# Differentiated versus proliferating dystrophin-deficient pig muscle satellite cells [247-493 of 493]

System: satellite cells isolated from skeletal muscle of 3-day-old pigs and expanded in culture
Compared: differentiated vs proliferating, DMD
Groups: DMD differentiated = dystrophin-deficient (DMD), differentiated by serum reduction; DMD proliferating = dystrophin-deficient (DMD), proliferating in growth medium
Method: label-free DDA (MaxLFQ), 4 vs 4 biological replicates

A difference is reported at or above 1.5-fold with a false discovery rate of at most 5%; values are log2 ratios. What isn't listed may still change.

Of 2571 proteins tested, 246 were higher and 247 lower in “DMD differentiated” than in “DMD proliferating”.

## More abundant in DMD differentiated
phosphoglycerate mutase 2 isoform X1 (XP_020934104.1): +1.2, q=9e-05; Destrin (DSTN): +1.2, q=1e-05; titin (XP_020931560.1): +1.2, q=0.03; transgelin (NP_001231079.1): +1.2, q=1e-05; microtubule-actin cross-linking factor 1 (XP_020951642.1): +1.2, q=0.0004; GTP:AMP phosphotransferase AK3, mitochondrial isoform X1 (XP_001924714.2): +1.1, q=5e-06; four and a half LIM domains protein 1 (NP_999540.1): +1.1, q=0.0002; plastin-3 (XP_001925971.4): +1.1, q=6e-05; lysosome membrane protein 2 precursor (NP_001231084.1): +1.1, q=6e-05; huntingtin-interacting protein 1 (XP_020941973.1): +1.1, q=0.0004; sterol-4-alpha-carboxylate 3-dehydrogenase, decarboxylating isoform X1 (XP_005674023.1): +1.1, q=5e-05; Vinculin (VCL): +1.1, q=6e-06.
tropomyosin alpha-1 chain isoform X12 (XP_005659581.1): +1.1, q=3e-05; 6-phosphogluconate dehydrogenase, decarboxylating (XP_003127605.2): +1.0, q=1e-05; serine/threonine-protein kinase DCLK1 isoform X1 (XP_020920868.1): +1.0, q=0.0002; transmembrane protein 70, mitochondrial isoform X2 (XP_005663081.2): +1.0, q=0.001; glycogen [starch] synthase, muscle (NP_001182437.1): +1.0, q=6e-06; PDZ and LIM domain protein 5 isoform X8 (XP_020957414.1): +1.0, q=2e-05; sorting nexin-18 isoform X1 (XP_020932615.1): +1.0, q=0.0002; cytochrome b5 reductase 1 isoform X1 (XP_005668066.2): +1.0, q=0.0002; uroporphyrinogen decarboxylase (NP_001231869.1): +1.0, q=2e-05; pre-B-cell leukemia transcription factor-interacting protein 1 (XP_020945400.1): +1.0, q=0.0003; PDZ and LIM domain protein 7 isoform X5 (XP_020940039.1): +1.0, q=7e-06; PRA1 family protein 3 (ARL6IP5): +1.0, q=0.0001.
tropomyosin alpha-4 chain isoform X1 (XP_005661255.1): +1.0, q=3e-05; synaptic vesicle membrane protein VAT-1 homolog (XP_005657006.1): +1.0, q=7e-06; pyruvate dehydrogenase protein X component, mitochondrial (XP_003122917.2): +1.0, q=0.0002; filamin-C isoform X6 (XP_003134748.1): +1.0, q=0.0001; thioredoxin reductase 1, cytoplasmic (NP_999319.2): +1.0, q=6e-05; cysteine and glycine-rich protein 1 (XP_003357724.1): +1.0, q=1e-05; procollagen-lysine,2-oxoglutarate 5-dioxygenase 2 isoform X1 (XP_020925245.1): +0.9, q=4e-05; sulfiredoxin-1 (XP_003134409.2): +0.9, q=0.001; methyltransferase-like protein 7A (XP_020946876.1): +0.9, q=0.01; Calcium/calmodulin-dependent protein kinase type II subunit delta (CAMK2D): +0.9, q=2e-05; ATP-dependent (S)-NAD(P)H-hydrate dehydratase isoform 1 (NP_001230350.1): +0.9, q=3e-05; SH3 domain-binding glutamic acid-rich-like protein isoform X2 (XP_020936361.1): +0.9, q=0.0002.
short-chain specific acyl-CoA dehydrogenase, mitochondrial isoform X1 (XP_005670765.1): +0.9, q=3e-05; Phospholipid hydroperoxide glutathione peroxidase (GPX4): +0.9, q=0.0003; adenylyl cyclase-associated protein 2 (XP_020955873.1): +0.9, q=0.005; carbonyl reductase (NP_001302675.1): +0.9, q=1e-05; transforming growth factor beta-1-induced transcript 1 protein isoform X1 (XP_020942048.1): +0.9, q=3e-05; Catalase (CAT): +0.9, q=2e-05; canalicular multispecific organic anion transporter 2 (XP_003131623.4): +0.9, q=0.02; ankycorbin (NP_001121934.1): +0.9, q=0.0004; mitochondrial carnitine/acylcarnitine carrier protein (XP_003483226.1): +0.9, q=0.0004; histone-lysine N-methyltransferase SETD7 isoform X3 (XP_005656590.2): +0.9, q=0.005; fermitin family homolog 2 isoform X6 (XP_020957796.1): +0.9, q=5e-05; glutathione reductase, mitochondrial (XP_003483683.2): +0.9, q=2e-05.
N(G),N(G)-dimethylarginine dimethylaminohydrolase 1 isoform X1 (XP_020946001.1): +0.9, q=0.0002; heat shock protein beta-6 (XP_003127107.1): +0.9, q=4e-05; thy-1 membrane glycoprotein isoform X1 (XP_013834901.1): +0.8, q=7e-05; Long-chain specific acyl-CoA dehydrogenase, mitochondrial (ACADL): +0.8, q=0.0002; flavin reductase (NADPH) (XP_003355965.1): +0.8, q=0.004; plasma membrane calcium-transporting ATPase 4 isoform X2 (XP_020918855.1): +0.8, q=2e-05; thiamin pyrophosphokinase 1 isoform X8 (XP_013835330.1): +0.8, q=0.003; fumarylacetoacetase (XP_003356696.1): +0.8, q=0.004; Aldo-keto reductase family 1 member B1 (AKR1B1): +0.8, q=0.0001; Desmin (DES): +0.8, q=0.002; 3-hydroxyisobutyrate dehydrogenase, mitochondrial (XP_020934876.1): +0.8, q=0.0004; Ubiquitin carboxyl-terminal hydrolase isozyme L1 (UCHL1): +0.8, q=0.001.
N(G),N(G)-dimethylarginine dimethylaminohydrolase 2 (XP_020954119.1): +0.8, q=0.0005; phosphoenolpyruvate carboxykinase (NP_001155225.1): +0.8, q=9e-05; Tropomyosin alpha-4 chain (TPM4): +0.8, q=0.0001; heat shock protein beta-8 (XP_001929620.1): +0.8, q=0.0002; armadillo repeat-containing X-linked protein 3 (XP_005657914.1): +0.8, q=0.001; protein kinase C and casein kinase substrate in neurons protein 3 (XP_020940888.1): +0.8, q=0.002; flotillin-2 isoform X1 (XP_020923155.1): +0.8, q=0.03; carbonyl reductase (NP_001231661.1): +0.8, q=4e-05; transcriptional activator protein Pur-beta (XP_013841261.2): +0.8, q=2e-05; procollagen C-endopeptidase enhancer 1 (XP_003354522.1): +0.8, q=0.03; early endosome antigen 1 (XP_020946919.1): +0.8, q=2e-05; mitochondrial import inner membrane translocase subunit Tim9 (XP_020958330.1): +0.8, q=3e-05.
alpha-adducin (XP_013833946.2): +0.8, q=0.03; spectrin alpha chain, non-erythrocytic 1 (XP_013849361.2): +0.8, q=0.0008; superoxide dismutase (NP_999292.2): +0.8, q=0.0005; enoyl-[acyl-carrier-protein] reductase, mitochondrial (NP_001231011.1): +0.8, q=0.0001; clathrin light chain B isoform X4 (XP_020940092.1): +0.8, q=3e-05; Acyl-CoA-binding protein (DBI): +0.8, q=6e-05; Annexin A1 (ANXA1): +0.8, q=0.0004; protein enabled homolog isoform X20 (XP_020920069.1): +0.8, q=9e-05; histidine triad nucleotide-binding protein 2, mitochondrial isoform X2 (XP_005660263.1): +0.7, q=0.0003; protein kinase C delta-binding protein (XP_003357187.1): +0.7, q=5e-05; neural cell adhesion molecule 1 isoform X26 (XP_020918477.1): +0.7, q=0.001; LIM domain and actin-binding protein 1 (LIMA1): +0.7, q=1e-05.
neuroplastin isoform X1 (XP_020954737.1): +0.7, q=0.0003; acid ceramidase (XP_003134235.3): +0.7, q=0.02; Cofilin-2 (CFL2): +0.7, q=0.0001; LIM domain and actin-binding protein 1 isoform X3 (XP_020946534.1): +0.7, q=0.0007; ADP/ATP translocase 1 (XP_003133393.1): +0.7, q=2e-05; erythrocyte band 7 integral membrane protein (XP_020923940.1): +0.7, q=0.003; serine--tRNA ligase, cytoplasmic (XP_001925705.4): +0.7, q=0.003; thyroid receptor-interacting protein 6 (XP_003354526.1): +0.7, q=0.0009; Galactose mutarotase (GALM): +0.7, q=6e-05; enoyl-CoA hydratase, mitochondrial (NP_001177104.1): +0.7, q=0.004; delta-sarcoglycan isoform X1 (XP_020932186.1): +0.7, q=0.002; Electron transfer flavoprotein subunit beta (ETFB): +0.7, q=5e-06.
galectin-3 isoform X1 (XP_005660031.1): +0.7, q=0.008; hydroxysteroid dehydrogenase-like protein 2 (NP_001183950.1): +0.7, q=3e-05; AMP deaminase 2 isoform X1 (XP_020945724.1): +0.7, q=0.002; ras GTPase-activating protein 1 isoform X2 (XP_020940174.1): +0.7, q=0.0009; isocitrate dehydrogenase (XP_013839887.1): +0.7, q=5e-05; isocitrate dehydrogenase (NP_001157479.1): +0.7, q=0.0001; spectrin beta chain, non-erythrocytic 1 isoform X1 (XP_020943881.1): +0.7, q=0.003; EH domain-containing protein 1 (XP_020938530.1): +0.7, q=0.0001; rho GTPase-activating protein 1 isoform X2 (XP_020940899.1): +0.7, q=2e-05; LIM and SH3 domain protein 1 isoform X1 (XP_020922719.1): +0.7, q=0.0006; glyoxylate reductase/hydroxypyruvate reductase (XP_020921780.1): +0.7, q=2e-05; all-trans-retinol 13,14-reductase (XP_003124992.1): +0.7, q=0.002.
electron transfer flavoprotein subunit alpha, mitochondrial (NP_001231332.1): +0.6, q=1e-05; prolyl-tRNA synthetase associated domain-containing protein 1 (XP_003125182.3): +0.6, q=0.007; histone H1.0 (XP_003126085.1): +0.6, q=0.0008; stress-70 protein, mitochondrial (XP_005661752.1): +0.6, q=1e-05; complement component 1 Q subcomponent-binding protein, mitochondrial (XP_020923404.1): +0.6, q=0.001; gasdermin-D (XP_020946165.1): +0.6, q=0.002; NIF3-like protein 1 isoform X2 (XP_020930610.1): +0.6, q=0.004; 39S ribosomal protein L43, mitochondrial (XP_003483589.1): +0.6, q=0.004; phosphoglucomutase-like protein 5 (XP_003121981.4): +0.6, q=0.02; succinate--CoA ligase (XP_020921244.1): +0.6, q=8e-05; glycine--tRNA ligase (XP_003134854.3): +0.6, q=0.0001; pyruvate kinase PKM isoform X7 (XP_020954782.1): +0.6, q=0.003.
glutathione synthetase (NP_001231554.1): +0.6, q=0.0007; Non-selective voltage-gated ion channel VDAC3 (VDAC3): +0.6, q=0.0005; coatomer subunit zeta-2 (XP_020922751.1): +0.6, q=0.003; single-stranded DNA-binding protein, mitochondrial isoform X3 (XP_020934259.1): +0.6, q=0.0004; collagen alpha-2(V) chain isoform X1 (XP_020930354.1): +0.6, q=0.0005; methionine-R-sulfoxide reductase B3 isoform X2 (XP_020947616.1): +0.6, q=0.001; acyl-coenzyme A thioesterase 9, mitochondrial isoform X3 (XP_005673555.2): +0.6, q=5e-05; glucose-6-phosphate 1-dehydrogenase isoform X2 (XP_003360563.5): +0.6, q=0.0005; glycerol-3-phosphate dehydrogenase 1-like protein (XP_003483187.1): +0.6, q=0.03; tricarboxylate transport protein, mitochondrial (NP_001177118.1): +0.6, q=0.0006; perilipin-2 isoform X1 (XP_005660131.1): +0.6, q=0.01; catechol O-methyltransferase isoform X1 (XP_005670994.1): +0.6, q=9e-05.
tubulin alpha-1A chain (NP_001302639.1): +0.6, q=0.0004; aspartyl aminopeptidase (NP_001172115.1): +0.6, q=0.0006.

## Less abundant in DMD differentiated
histone H1.5 (XP_020955494.1): -1.0, q=2e-06; SUN domain-containing protein 2 isoform X1 (XP_020947137.1): -1.0, q=4e-05; sister chromatid cohesion protein PDS5 homolog B isoform X7 (XP_020921223.1): -1.0, q=0.0001; Protein phosphatase 1 regulatory subunit 14B (PPP1R14B): -1.0, q=7e-07; RNA-binding protein 3 isoform X2 (XP_005657854.1): -1.0, q=1e-06; histone H1.2 (NP_001020387.1): -1.0, q=2e-06; protein RCC2 (XP_020951089.1): -1.0, q=2e-05; protein NDRG1 (XP_020944534.1): -0.9, q=0.0009; protein NDRG3 isoform X8 (XP_020933019.1): -0.9, q=0.0003; histone H2A.V (XP_020934317.1): -0.9, q=2e-05; Histone H4 (P62802): -0.9, q=1e-06; metastasis-associated protein MTA2 isoform X1 (XP_003122670.2): -0.9, q=3e-05; Testin (TES): -0.9, q=0.0004; nuclear mitotic apparatus protein 1 isoform X1 (XP_020918084.1): -0.9, q=2e-05; fascin (NP_001139772.1): -0.9, q=2e-05.
histone deacetylase 2 (XP_001925353.2): -0.9, q=1e-05; DNA topoisomerase 2-beta (NP_001245315.1): -0.9, q=1e-05; 5-nucleotidase domain-containing protein 1 (XP_001928235.1): -0.9, q=0.005; protein SAAL1 isoform X1 (XP_003122988.1): -0.9, q=0.003; chloride intracellular channel protein 1 (XP_020954121.1): -0.9, q=8e-06; ATP-dependent RNA helicase DDX39A (XP_003123418.5): -0.9, q=0.0001; Hypoxanthine-guanine phosphoribosyltransferase (HPRT1): -0.9, q=5e-06; polypeptide N-acetylgalactosaminyltransferase 1 (XP_020951929.1): -0.9, q=0.007; histone H2A type 1-H (XP_020955499.1): -0.9, q=1e-05; histone-binding protein RBBP4 (XP_013854580.1): -0.9, q=1e-05; SUMO-conjugating enzyme UBC9 isoform X2 (XP_020941364.1): -0.9, q=3e-05; C-terminal-binding protein 2 isoform X1 (XP_020929291.1): -0.9, q=0.0005; chromodomain-helicase-DNA-binding protein 4 isoform X2 (XP_020948087.1): -0.9, q=3e-05; nucleolar and coiled-body phosphoprotein 1 isoform X2 (XP_005671466.1): -0.8, q=1e-05; aspartyl/asparaginyl beta-hydroxylase isoform X1 (XP_020944974.1): -0.8, q=1e-05.
DNA-directed RNA polymerase II subunit RPB2 (XP_003129085.4): -0.8, q=6e-05; inactive tyrosine-protein kinase 7 (XP_005666076.1): -0.8, q=0.0009; thymidylate kinase isoform X1 (XP_020932072.1): -0.8, q=0.007; serine/arginine-rich splicing factor 9 (NP_001182495.1): -0.8, q=0.003; ran GTPase-activating protein 1 (XP_020947120.1): -0.8, q=0.0004; GMP synthase [glutamine-hydrolyzing] isoform X2 (XP_013837609.2): -0.8, q=6e-06; Creatine kinase B-type (CKB): -0.8, q=2e-05; histone H1x (XP_003132451.1): -0.8, q=4e-05; transcription elongation factor A protein 1 (NP_001230609.1): -0.8, q=8e-05; ubiquitin carboxyl-terminal hydrolase 10 isoform X1 (XP_020949383.1): -0.8, q=0.002; runt-related transcription factor 1 isoform X1 (XP_020924070.1): -0.8, q=0.002; peptidyl-prolyl cis-trans isomerase FKBP9 precursor (NP_001239161.1): -0.8, q=0.0003; BH3-interacting domain death agonist (BID): -0.8, q=0.0006; nuclear pore complex protein Nup107 isoform X1 (XP_020947628.1): -0.8, q=0.0002; ras-related protein Rab-31 (XP_020951716.1): -0.8, q=0.002.
hsp70-binding protein 1 (XP_005656031.1): -0.8, q=0.0007; superkiller viralicidic activity 2-like 2 (XP_003134012.3): -0.8, q=0.0004; peptidyl-prolyl cis-trans isomerase FKBP4 (NP_001182266.1): -0.8, q=1e-05; S-adenosylmethionine synthase isoform type-2 (NP_001161122.1): -0.8, q=1e-05; histone H2AX (XP_003129998.3): -0.8, q=1e-05; PHD finger protein 6 isoform X2 (XP_020935045.1): -0.8, q=0.006; KDEL motif-containing protein 2 isoform X9 (XP_003129882.1): -0.7, q=0.0002; L-aminoadipate-semialdehyde dehydrogenase-phosphopantetheinyl transferase isoform X2 (XP_005667349.1): -0.7, q=0.004; protein DEK (XP_020955891.1): -0.7, q=2e-05; SWI/SNF complex subunit SMARCC2 isoform X11 (XP_020948512.1): -0.7, q=0.001; uridine-cytidine kinase 2 (XP_020945145.1): -0.7, q=0.0005; ezrin (XP_013847913.2): -0.7, q=5e-05; chromobox protein homolog 3 isoform X2 (XP_020934645.1): -0.7, q=5e-06; polymerase delta-interacting protein 3 isoform X1 (XP_020947085.1): -0.7, q=0.004; adenosylhomocysteinase 2 isoform X2 (XP_020944311.1): -0.7, q=6e-05.
ubiquitin carboxyl-terminal hydrolase 7 isoform X1 (XP_020941234.1): -0.7, q=0.0006; mitogen-activated protein kinase kinase kinase kinase 4 isoform X29 (XP_013851393.1): -0.7, q=0.0009; tubulin alpha-4A chain (XP_001928370.3): -0.7, q=0.0006; Small ubiquitin-related modifier 2 (SUMO2/SUMO4): -0.7, q=0.002; chromobox protein homolog 5 (XP_020947403.1): -0.7, q=0.0004; host cell factor 1 (XP_003135533.2): -0.7, q=0.0005; heat shock protein HSP 90-beta isoform X1 (XP_005666120.1): -0.7, q=5e-06; RNA-binding protein Raly isoform X7 (XP_003134451.1): -0.7, q=2e-05; transcription activator BRG1 isoform X21 (XP_020939509.1): -0.7, q=0.001; nucleolar RNA helicase 2 (XP_005657444.1): -0.7, q=0.0002; cell division cycle 5-like protein (XP_001929632.1): -0.7, q=0.0003; nucleolysin TIA-1 isoform X3 (XP_020943059.1): -0.7, q=7e-05; procollagen-lysine,2-oxoglutarate 5-dioxygenase 1 (XP_003127625.1): -0.7, q=8e-05; coactosin-like protein (XP_003361781.2): -0.7, q=9e-05; guanine nucleotide-binding protein-like 3 isoform X5 (XP_020924607.1): -0.7, q=0.0006.
protein diaphanous homolog 1 (NP_001245364.1): -0.7, q=0.004; histone-arginine methyltransferase CARM1 isoform X3 (XP_020939482.1): -0.7, q=0.0002; protein dpy-30 homolog isoform X1 (XP_005655306.1): -0.7, q=0.0001; probable ATP-dependent RNA helicase DDX5 isoform X2 (XP_020922420.1): -0.7, q=1e-05; Transferrin receptor protein 1 (TFRC): -0.7, q=0.001; pseudouridylate synthase 7 homolog isoform X2 (XP_020958253.1): -0.7, q=0.0003; Polypyrimidine tract-binding protein 1 (PTBP1): -0.7, q=1e-05; tumor protein D52 (NP_001231316.1): -0.6, q=0.005; copine-3 isoform X3 (XP_020944811.1): -0.6, q=7e-05; putative E3 ubiquitin-protein ligase UBR7 (XP_001926874.2): -0.6, q=0.02; myelin expression factor 2 isoform X1 (XP_005654506.1): -0.6, q=0.008; serine/threonine-protein phosphatase 2A 65 kDa regulatory subunit A beta isoform isoform X3 (XP_003357333.1): -0.6, q=0.001; bifunctional 3-phosphoadenosine 5-phosphosulfate synthase 1 isoform X1 (XP_020957352.1): -0.6, q=8e-05; peptidyl-prolyl cis-trans isomerase FKBP8 isoform X1 (XP_003123564.1): -0.6, q=0.0008; nuclear cap-binding protein subunit 2 (XP_003358812.2): -0.6, q=0.007.
thymopoietin (NP_001335683.1): -0.6, q=0.0001; heterogeneous nuclear ribonucleoprotein A1 isoform X1 (XP_005663911.1): -0.6, q=8e-06; laminin subunit gamma-1 precursor (NP_001258644.1): -0.6, q=0.04; plectin isoform X21 (XP_020946044.1): -0.6, q=0.004; glia-derived nexin precursor (NP_999452.1): -0.6, q=0.03; FACT complex subunit SSRP1 isoform X2 (XP_003353912.1): -0.6, q=8e-05; integrin alpha-7 (XP_020946892.1): -0.6, q=0.02; la-related protein 1 (XP_020932367.1): -0.6, q=0.0004; ATP-dependent RNA helicase DDX42 (XP_020922429.1): -0.6, q=0.0004; splicing factor 3B subunit 2 isoform X2 (XP_003122553.1): -0.6, q=6e-05; peptidyl-prolyl cis-trans isomerase H isoform X4 (XP_003128148.2): -0.6, q=0.004; polypeptide N-acetylgalactosaminyltransferase 2 isoform X1 (XP_001927809.4): -0.6, q=0.0009; RNA-binding protein FUS isoform X1 (XP_013851035.1): -0.6, q=5e-06; RNA-binding protein 4 isoform X1 (XP_020932475.1): -0.6, q=0.0001; m7GpppX diphosphatase (DCPS): -0.6, q=0.0002.
lamin-B1 (XP_003123930.2): -0.6, q=8e-06; centromere/kinetochore protein zw10 homolog (XP_020918499.1): -0.6, q=0.004; Small ribosomal subunit protein uS19 (RPS15): -0.6, q=0.0002; core-binding factor subunit beta isoform X4 (XP_020949715.1): -0.6, q=0.0002; nuclear migration protein nudC (NP_001230732.1): -0.6, q=7e-06; multifunctional protein ADE2 (XP_020957034.1): -0.6, q=0.0009; heterogeneous nuclear ribonucleoprotein H isoform X7 (XP_020939989.1): -0.6, q=5e-06; heterogeneous nuclear ribonucleoproteins C1/C2 isoform X2 (XP_020953906.1): -0.6, q=5e-06.